== Protein GIS4 (GIS4), Saccharomyces cerevisiae ==

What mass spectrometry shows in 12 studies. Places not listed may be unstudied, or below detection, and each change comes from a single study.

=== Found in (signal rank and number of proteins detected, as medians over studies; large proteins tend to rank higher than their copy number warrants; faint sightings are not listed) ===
- cultured cells [rank 2600 of 3900 (5 studies, 2100 to 2900)]

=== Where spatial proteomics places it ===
- plasma membrane (UniProt gives cytoplasm) [yeast cells]

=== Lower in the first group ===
- Saccharomyces cerevisiae chemostat cultures at dilution rate 0.2 per hour | nitrogen limitation (C/N 30) vs carbon limitation | 1.4-fold (n=2)
- Saccharomyces cerevisiae chemostat cultures at dilution rate 0.2 per hour | nitrogen limitation (C/N 50) vs carbon limitation | 1.4-fold (n=2)
- clarified lysate of Saccharomyces cerevisiae BY4742 cells from log-phase culture | desiccated and rehydrated soluble fraction vs total lysate | 1.6-fold (n=3)

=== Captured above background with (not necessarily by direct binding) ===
- anti-HA pull-downs from Saccharomyces cerevisiae cell lysates | HA-PUB1 WT pull-down vs background control pull-down | 4.2-fold (n=5)
- anti-HA pull-downs from Saccharomyces cerevisiae cell lysates | HA-PUB1 mutant N pull-down vs background control pull-down | 2.3-fold (n=5)
- streptavidin pull-downs from Saccharomyces cerevisiae cells overexpressing Pex3 under the TEF1 promoter, grown in YPAD with biotin | Pex3-TurboID pull-down vs control without TurboID, both with 100 µM biotin for 3 h | quantified only in Pex3-TurboID (n=3)

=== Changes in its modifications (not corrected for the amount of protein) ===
- S304 phosphorylation (Q04233): Saccharomyces cerevisiae cells grown in SD medium | 8 days of starvation vs exponential growth, both untreated | quantified only in day 8 untreated (n=3)
- S304 phosphorylation (Q04233): Saccharomyces cerevisiae BY4741 cells | starvation vs exponential growth | 4.4-fold higher (n=2)
- S608 phosphorylation (Q04233): Saccharomyces cerevisiae BY4741 cells | starvation vs exponential growth | 6.7-fold lower (n=2)
- S622 phosphorylation (Q04233): Saccharomyces cerevisiae BY4741 cells | starvation vs exponential growth | 5.4-fold lower (n=2)
- S642 phosphorylation (Q04233): Saccharomyces cerevisiae cells grown in SD medium | heat shock vs exponential growth, both untreated | quantified only in exponential untreated (n=3)
- S642 phosphorylation (Q04233): Saccharomyces cerevisiae BY4741 cells | starvation vs exponential growth | 2-fold lower (n=2)
- S685 phosphorylation (Q04233): Saccharomyces cerevisiae wild-type cells grown in synthetic dextrose complete medium | nitrogen starvation vs exponential growth, wild type | 3.8-fold higher (n=6)
- S707 phosphorylation (Q04233): Saccharomyces cerevisiae BY4741 cells | starvation vs exponential growth | 3.9-fold lower (n=2)
- S713 phosphorylation (Q04233): Saccharomyces cerevisiae wild-type cells grown in synthetic dextrose complete medium | nitrogen starvation vs exponential growth, wild type | 1.7-fold lower (n=6)
- S720 phosphorylation (Q04233): Saccharomyces cerevisiae BY4741 cells | starvation vs exponential growth | 6.8-fold lower (n=2)
- S731 phosphorylation (Q04233): Saccharomyces cerevisiae cells grown in SD medium | 8 days of starvation vs exponential growth, both untreated | 2-fold lower (n=3)
- S731 phosphorylation (Q04233): Saccharomyces cerevisiae BY4741 cells | starvation vs exponential growth | 6.3-fold lower (n=2)
- T611 phosphorylation (Q04233): Saccharomyces cerevisiae BY4741 cells | starvation vs exponential growth | 7.7-fold lower (n=2)